vwa5a.2.L (von Willebrand factor A domain containing 5A, gene 2 L homeolog isoform X1), Xenopus laevis

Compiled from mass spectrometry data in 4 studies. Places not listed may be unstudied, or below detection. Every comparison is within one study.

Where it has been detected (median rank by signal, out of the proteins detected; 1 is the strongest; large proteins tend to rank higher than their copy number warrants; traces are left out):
- oocytes  rank 130 of 5100 (1 study)
- D11 blastomere  rank 150 of 430 (1 study)
- animal cap blastomeres  rank 200 of 740 (1 study)

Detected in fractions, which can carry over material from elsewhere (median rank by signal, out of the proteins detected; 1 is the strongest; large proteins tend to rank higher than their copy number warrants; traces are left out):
- D11 blastomere, aspirated subcellular portion  rank 57 of 1200 (1 study)
- egg extract, sucrose gradient fraction  rank 540 of 2000 (1 study)